# GHDC, GH3 domain containing in Macaca fascicularis [A0A2K5U769]

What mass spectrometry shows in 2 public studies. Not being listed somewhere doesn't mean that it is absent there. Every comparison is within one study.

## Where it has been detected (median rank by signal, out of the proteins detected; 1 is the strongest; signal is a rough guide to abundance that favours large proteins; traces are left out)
  liver [rank 2200 of 4300 (1 study)]
  spinal cord [rank 3100 of 5200 (1 study)]
  cerebral cortex [rank 3400 of 5300 (1 study)]